## Bacillus subtilis ftsX (Cell division protein FtsX) [O34876]

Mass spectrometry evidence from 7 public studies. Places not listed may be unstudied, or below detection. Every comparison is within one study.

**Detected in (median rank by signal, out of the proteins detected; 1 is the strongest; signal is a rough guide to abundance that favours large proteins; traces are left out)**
- cultured cells	rank 540 of 1700 (6 studies, 400 to 1200)
- pellicle biofilm	rank 830 of 2500 (1 study)

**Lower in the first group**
- Bacillus subtilis PY79 wild-type cells; 3% ethanol (60 min) vs untreated: 1.9x (n=3)
- Bacillus subtilis PY79 cells with clean deletion of rsbRA-rsbS and all other stressosome components; 3% ethanol (60 min) vs untreated, in stressosome deletion strain: 2.2x (n=3)
- Bacillus subtilis PY79 cells with stop codons in rsbRA and rsbS and deletion of other stressosome components; 3% ethanol (60 min) vs untreated, in rsbRA/rsbS stop-codon strain: 2.3x (n=3)
- Bacillus subtilis 168 cells grown in LB; transition phase vs late exponential phase, wild type: 1.5x (n=4)